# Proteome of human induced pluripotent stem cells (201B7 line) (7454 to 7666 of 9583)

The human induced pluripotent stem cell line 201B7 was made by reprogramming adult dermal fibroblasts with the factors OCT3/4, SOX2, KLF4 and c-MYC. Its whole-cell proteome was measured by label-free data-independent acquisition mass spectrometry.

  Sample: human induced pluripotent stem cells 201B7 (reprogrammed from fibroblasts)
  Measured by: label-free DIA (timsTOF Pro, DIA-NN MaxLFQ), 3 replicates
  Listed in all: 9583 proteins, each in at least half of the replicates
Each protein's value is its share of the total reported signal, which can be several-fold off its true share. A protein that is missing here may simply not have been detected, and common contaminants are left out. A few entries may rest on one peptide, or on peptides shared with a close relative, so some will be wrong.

  Optic atrophy 3 protein (OPA3)  10 ppm
  Protein tweety homolog 3 (TTYH3)  10 ppm
  Palmitoyltransferase ZDHHC3 (ZDHHC3)  10 ppm
  CCR4-NOT transcription complex subunit 6 (CNOT6)  10 ppm
  Protein DOP1B (DOP1B)  10 ppm
  Membrane-associated phosphatidylinositol transfer protein 1 (PITPNM1)  10 ppm
  Tubulin polyglutamylase complex subunit 1 (TPGS1)  10 ppm
  tRNA-specific adenosine deaminase 1 (ADAT1)  10 ppm
  Actin-related protein 3B (ACTR3B)  10 ppm
  Rho guanine nucleotide exchange factor TIAM1 (TIAM1)  10 ppm
  Coiled-coil domain-containing protein 85B (CCDC85B)  10 ppm
  CD109 antigen (CD109)  10 ppm
  Rap guanine nucleotide exchange factor 6 (RAPGEF6)  10 ppm
  Coiled-coil alpha-helical rod protein 1 (CCHCR1)  10 ppm
  PHD finger protein 20 (PHF20)  10 ppm
  Polyprenol dehydrogenase (DHRSX)  10 ppm
  RAC-alpha serine/threonine-protein kinase (AKT1)  10 ppm
  Polypeptide N-acetylgalactosaminyltransferase 3 (GALNT3)  10 ppm
  Nucleolysin TIAR (TIAL1)  10 ppm
  Carboxy-terminal domain RNA polymerase II polypeptide A small phosphatase 2 (CTDSP2)  10 ppm
  Ubiquitin carboxyl-terminal hydrolase 43 (USP43)  10 ppm
  Aftiphilin (AFTPH)  10 ppm
  Zinc finger and BTB domain-containing protein 44 (ZBTB44)  10 ppm
  All trans-polyprenyl-diphosphate synthase PDSS1 (PDSS1)  10 ppm
  Syntaxin-1B (STX1B)  10 ppm
  GDP-fucose protein O-fucosyltransferase 4 (FUT11)  10 ppm
  Alpha-ketoglutarate-dependent dioxygenase alkB homolog 7, mitochondrial (ALKBH7)  10 ppm
  Voltage-gated potassium channel subunit beta-2 (KCNAB2)  10 ppm
  Protein FAM219B (FAM219B)  10 ppm
  Mediator of RNA polymerase II transcription subunit 19 (MED19)  10 ppm
  Sentrin-specific protease 7 (SENP7)  10 ppm
  Putative pre-mRNA-splicing factor ATP-dependent RNA helicase DHX32 (DHX32)  10 ppm
  Low-density lipoprotein receptor-related protein 1B (LRP1B)  10 ppm
  Pleckstrin homology domain-containing family A member 6 (PLEKHA6)  10 ppm
  Centromere protein T (CENPT)  10 ppm
  Ankyrin-1 (ANK1)  10 ppm
  Zinc transporter ZIP6 (SLC39A6)  10 ppm
  DDB1- and CUL4-associated factor 5 (DCAF5)  10 ppm
  Peptide chain release factor 1, mitochondrial (MTRF1)  10 ppm
  Partner and localizer of BRCA2 (PALB2)  10 ppm
  Phospholipid phosphatase-related protein type 3 (PLPPR3)  10 ppm
  RNA pseudouridylate synthase domain-containing protein 1 (RPUSD1)  10 ppm
  Solute carrier family 35 member E2B (SLC35E2B)  10 ppm
  Zinc finger protein 82 homolog (ZFP82)  10 ppm
  AT-rich interactive domain-containing protein 4A (ARID4A)  10 ppm
  Serine protease HTRA1 (HTRA1)  10 ppm
  Zinc finger protein 302 (ZNF302)  10 ppm
  UPF0669 protein C6orf120 (C6orf120)  10 ppm
  Rho GTPase-activating protein 18 (ARHGAP18)  10 ppm
  Zinc finger protein 708 (ZNF708)  10 ppm
  Zinc finger protein 526 (ZNF526)  10 ppm
  Thrombospondin-4 (THBS4)  10 ppm
  Uncharacterized protein C8orf58 (C8orf58)  10 ppm
  Neurobeachin-like protein 1 (NBEAL1)  10 ppm
  Cell cycle control protein 50B (TMEM30B)  10 ppm
  Zinc finger protein 16 (ZNF16)  10 ppm
  Zinc finger protein with KRAB and SCAN domains 8 (ZKSCAN8)  10 ppm
  Protein GPR108 (GPR108)  10 ppm
  Semaphorin-3F (SEMA3F)  10 ppm
  Uncharacterized protein C1orf21 (C1orf21)  10 ppm
  Dermokine (DMKN)  10 ppm
  Zinc finger protein ZFAT (ZFAT)  10 ppm
  Protein FAM193A (FAM193A)  10 ppm
  Ran-binding protein 17 (RANBP17)  10 ppm
  Phagosome assembly factor 1 (PHAF1)  10 ppm
  Protein BEX4 (BEX4)  10 ppm
  DCN1-like protein 3 (DCUN1D3)  10 ppm
  Insulin-like growth factor-binding protein 3 receptor (TMEM219)  10 ppm
  Septin-10 (SEPTIN10)  10 ppm
  Solute carrier family 67 member A1 (SLC67A1)  10 ppm
  Heat shock 70 kDa protein 12A (HSPA12A)  10 ppm
  Lysophosphatidic acid receptor 2 (LPAR2)  10 ppm
  F-box only protein 50 (NCCRP1)  10 ppm
  Hematopoietic lineage cell-specific protein (HCLS1)  10 ppm
  Probable E3 ubiquitin-protein ligase TRIML2 (TRIML2)  10 ppm
  BCL2/adenovirus E1B 19 kDa protein-interacting protein 2 (BNIP2)  10 ppm
  AF4/FMR2 family member 1 (AFF1)  10 ppm
  ATPase family AAA domain-containing protein 2 (ATAD2)  10 ppm
  snRNA-activating protein complex subunit 4 (SNAPC4)  10 ppm
  Protein N-lysine methyltransferase METTL21D (VCPKMT)  10 ppm
  1-phosphatidylinositol 4,5-bisphosphate phosphodiesterase beta-2 (PLCB2)  10 ppm
  StAR-related lipid transfer protein 3 (STARD3)  10 ppm
  Transmembrane protein 120A (TMEM120A)  10 ppm
  Testis-specific Y-encoded-like protein 4 (TSPYL4)  10 ppm
  DNA excision repair protein ERCC-1 (ERCC1)  10 ppm
  ATP-dependent DNA helicase PIF1 (PIF1)  10 ppm
  Transcriptional enhancer factor TEF-3 (TEAD4)  10 ppm
  BICD family-like cargo adapter 2 (BICDL2)  9.9 ppm
  PHD finger protein 20-like protein 1 (PHF20L1)  9.9 ppm
  Zinc finger protein 496 (ZNF496)  9.9 ppm
  Macoilin (MACO1)  9.9 ppm
  Semaphorin-6B (SEMA6B)  9.9 ppm
  Alpha-1,3-mannosyl-glycoprotein 4-beta-N-acetylglucosaminyltransferase B (MGAT4B)  9.9 ppm
  Centromere protein S (CENPS)  9.9 ppm
  Zinc finger protein 606 (ZNF606)  9.9 ppm
  Guanine nucleotide-binding protein subunit beta-5 (GNB5)  9.9 ppm
  Refilin-A (RFLNA)  9.9 ppm
  Interferon-stimulated gene 20 kDa protein (ISG20)  9.9 ppm
  NACHT, LRR and PYD domains-containing protein 13 (NLRP13)  9.9 ppm
  Epidermal growth factor-like protein 7 (EGFL7)  9.9 ppm
  Transmembrane protein 135 (TMEM135)  9.9 ppm
  Ubiquitin-conjugating enzyme E2 variant 3 (UEVLD)  9.9 ppm
  Uncharacterized protein C6orf201 (C6orf201)  9.9 ppm
  Forkhead box protein N3 (FOXN3)  9.9 ppm
  Zinc finger protein GLI2 (GLI2)  9.9 ppm
  Rho guanine nucleotide exchange factor 11 (ARHGEF11)  9.9 ppm
  G1/S-specific cyclin-D1 (CCND1)  9.9 ppm
  Copine-8 (CPNE8)  9.9 ppm
  Coiled-coil domain-containing protein 138 (CCDC138)  9.9 ppm
  Ras-related protein Rab-33A (RAB33A)  9.9 ppm
  EEF1A lysine methyltransferase 1 (EEF1AKMT1)  9.9 ppm
  Sulfate transporter (SLC26A2)  9.9 ppm
  Zinc finger FYVE domain-containing protein 9 (ZFYVE9)  9.8 ppm
  Rho-related GTP-binding protein RhoH (RHOH)  9.8 ppm
  Lipase maturation factor 2 (LMF2)  9.8 ppm
  E3 ubiquitin-protein ligase RNF130 (RNF130)  9.8 ppm
  Zinc finger protein 277 (ZNF277)  9.8 ppm
  Scavenger receptor class A member 3 (SCARA3)  9.8 ppm
  E3 ubiquitin-protein ligase COP1 (COP1)  9.8 ppm
  Protein bassoon (BSN)  9.8 ppm
  Ankyrin repeat domain-containing protein 39 (ANKRD39)  9.8 ppm
  SH2B adapter protein 2 (SH2B2)  9.8 ppm
  RNA-binding motif, single-stranded-interacting protein 2 (RBMS2)  9.8 ppm
  Protein N-terminal glutamine amidohydrolase (NTAQ1)  9.8 ppm
  Myeloid leukemia factor 1 (MLF1)  9.8 ppm
  Epsin-1 (EPN1)  9.8 ppm
  DnaJ homolog subfamily B member 14 (DNAJB14)  9.8 ppm
  Protein-L-isoaspartate O-methyltransferase domain-containing protein 1 (PCMTD1)  9.8 ppm
  Interleukin-13 receptor subunit alpha-1 (IL13RA1)  9.8 ppm
  Synapsin-2 (SYN2)  9.8 ppm
  Protein RD3 (RD3)  9.8 ppm
  U7 snRNA-associated Sm-like protein LSm10 (LSM10)  9.8 ppm
  Kinesin light chain 2 (KLC2)  9.8 ppm
  Tektin-2 (TEKT2)  9.8 ppm
  WD repeat domain-containing protein 83 (WDR83)  9.8 ppm
  Semaphorin-5B (SEMA5B)  9.8 ppm
  AarF domain-containing protein kinase 1 (ADCK1)  9.8 ppm
  Transmembrane protein 94 (TMEM94)  9.8 ppm
  BBSome complex member BBS7 (BBS7)  9.8 ppm
  Post-GPI attachment to proteins factor 6 (PGAP6)  9.8 ppm
  Ankyrin repeat domain-containing protein 16 (ANKRD16)  9.8 ppm
  Short-chain dehydrogenase/reductase 3 (DHRS3)  9.8 ppm
  E3 ubiquitin-protein ligase TRIM13 (TRIM13)  9.8 ppm
  MRN complex-interacting protein (MRNIP)  9.8 ppm
  Glucose-induced degradation protein 4 homolog (GID4)  9.7 ppm
  Intersectin-2 (ITSN2)  9.7 ppm
  G2/M phase-specific E3 ubiquitin-protein ligase (G2E3)  9.7 ppm
  MAP kinase-activating death domain protein (MADD)  9.7 ppm
  Transmembrane protein 200A (TMEM200A)  9.7 ppm
  S-adenosylmethionine decarboxylase proenzyme (AMD1)  9.7 ppm
  Serine/threonine-protein phosphatase 4 regulatory subunit 4 (PPP4R4)  9.7 ppm
  SS18-like protein 2 (SS18L2)  9.7 ppm
  Asparagine synthetase domain-containing protein 1 (ASNSD1)  9.7 ppm
  snRNA-activating protein complex subunit 5 (SNAPC5)  9.7 ppm
  Ecto-ADP-ribosyltransferase 5 (ART5)  9.7 ppm
  WAP, Kazal, immunoglobulin, Kunitz and NTR domain-containing protein 1 (WFIKKN1)  9.7 ppm
  Kinesin-like protein KIF18A (KIF18A)  9.7 ppm
  Fizzy-related protein homolog (FZR1)  9.7 ppm
  DNA repair and recombination protein RAD54-like (RAD54L)  9.7 ppm
  Protocadherin Fat 3 (FAT3)  9.7 ppm
  Disco-interacting protein 2 homolog A (DIP2A)  9.7 ppm
  Inositol polyphosphate 1-phosphatase (INPP1)  9.7 ppm
  Transmembrane protein 168 (TMEM168)  9.7 ppm
  Ninein-like protein (NINL)  9.7 ppm
  N-lysine methyltransferase SETD6 (SETD6)  9.7 ppm
  Mothers against decapentaplegic homolog 5 (SMAD5)  9.7 ppm
  Centrosomal protein of 295 kDa (CEP295)  9.6 ppm
  Torsin-4A (TOR4A)  9.6 ppm
  Phosphatidylinositol 3,4,5-trisphosphate 5-phosphatase 1 (INPP5D)  9.6 ppm
  Zinc finger protein 101 (ZNF101)  9.6 ppm
  E3 ubiquitin-protein ligase TM129 (TMEM129)  9.6 ppm
  Diacylglycerol kinase iota (DGKI)  9.6 ppm
  Ataxin-7-like protein 3 (ATXN7L3)  9.6 ppm
  Mitochondrial tRNA-specific 2-thiouridylase 1 (TRMU)  9.6 ppm
  Transcription cofactor vestigial-like protein 4 (VGLL4)  9.6 ppm
  Cholinesterase (BCHE)  9.6 ppm
  Probable RNA/DNA demethylase ALKBH6 (ALKBH6)  9.6 ppm
  Protein FAM171A2 (FAM171A2)  9.6 ppm
  Adenylate cyclase type 8 (ADCY8)  9.6 ppm
  RCC1 and BTB domain-containing protein 1 (RCBTB1)  9.6 ppm
  NGFI-A-binding protein 1 (NAB1)  9.6 ppm
  Sal-like protein 3 (SALL3)  9.6 ppm
  Antigen peptide transporter 1 (TAP1)  9.6 ppm
  Calcium release-activated calcium channel protein 1 (ORAI1)  9.6 ppm
  DnaJ homolog subfamily C member 15 (DNAJC15)  9.6 ppm
  Transmembrane and coiled-coil domain-containing protein 4 (TMCO4)  9.6 ppm
  DNA mismatch repair protein Mlh3 (MLH3)  9.5 ppm
  RING finger protein 145 (RNF145)  9.5 ppm
  Homologous recombination OB-fold protein (HROB)  9.5 ppm
  Beta-crystallin B1 (CRYBB1)  9.5 ppm
  Tetratricopeptide repeat protein 14 (TTC14)  9.5 ppm
  Peroxisome assembly protein 12 (PEX12)  9.5 ppm
  Renalase (RNLS)  9.5 ppm
  Ras-related C3 botulinum toxin substrate 2 (RAC2)  9.5 ppm
  Intraflagellar transport protein 43 homolog (IFT43)  9.5 ppm
  Integrin beta-4 (ITGB4)  9.5 ppm
  BTB/POZ domain-containing protein KCTD1 (KCTD1)  9.5 ppm
  Plasminogen receptor (KT) (PLGRKT)  9.5 ppm
  F-box/WD repeat-containing protein 1A (BTRC)  9.5 ppm
  Adipocyte enhancer-binding protein 1 (AEBP1)  9.5 ppm
  Neutral cholesterol ester hydrolase 1 (NCEH1)  9.5 ppm
  BTB/POZ domain-containing protein 9 (BTBD9)  9.5 ppm
  Interferon-induced GTP-binding protein Mx1 (MX1)  9.5 ppm
  Reticulon-4 receptor (RTN4R)  9.4 ppm
  Ras association domain-containing protein 8 (RASSF8)  9.4 ppm
  Structure-specific endonuclease subunit EME1 (EME1)  9.4 ppm
  Transcription elongation factor A protein-like 9 (TCEAL9)  9.4 ppm
  Nuclear speckle splicing regulatory protein 1 (NSRP1)  9.4 ppm
  Meiosis-specific nuclear structural protein 1 (MNS1)  9.4 ppm
  Transcriptional repressor RHIT (ZNF205)  9.4 ppm
  Tetratricopeptide repeat protein 8 (TTC8)  9.4 ppm
  Myc box-dependent-interacting protein 1 (BIN1)  9.4 ppm
  GATOR1 complex protein NPRL2 (NPRL2)  9.4 ppm